# C07E3.3 (SH2 domain-containing protein) in Caenorhabditis elegans

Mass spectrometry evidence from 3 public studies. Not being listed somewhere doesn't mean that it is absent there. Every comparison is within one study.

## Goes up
• whole L1 larvae of Caenorhabditis elegans (wild type N2) | UV-B (60 mJ/cm2, 6 h) vs mock treatment | 2.6-fold (n=5)
• whole L1 larvae of Caenorhabditis elegans lin-52(n771) mutants | UV-B (60 mJ/cm2, 6 h) vs mock treatment | 2.5-fold (n=5)
• soluble fraction of lysate from non-synchronized hsp-17 deletion Caenorhabditis elegans heated at 37 °C | added Sip1 vs no added chaperone | 1.7-fold (n=4)
• whole adult Caenorhabditis elegans worms fed E. coli HT115 | adult day 12 vs adult day 2, both control RNAi | 2-fold (n=5)